Bet v I/Major latex protein domain-containing protein (VIT_01s0011g05110), Vitis vinifera

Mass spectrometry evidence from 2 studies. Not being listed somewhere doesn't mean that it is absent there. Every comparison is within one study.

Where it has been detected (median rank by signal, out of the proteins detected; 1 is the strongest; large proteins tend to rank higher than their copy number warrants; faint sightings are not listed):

- berry skin (Vitis vinifera with Vitis berlandieri with Vitis riparia): no. 2 of 1000 (1 study)
- berry skin: no. 14 of 1000 (1 study)
- berry skin (Vitis vinifera with Vitis labrusca): no. 23 of 820 (1 study)

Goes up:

- berry mesocarp of Niagara Rosada grapevine | veraison vs pre-veraison | 210× (n=3)
- berry mesocarp of Niagara Rosada grapevine | post-veraison vs pre-veraison | 310× (n=3)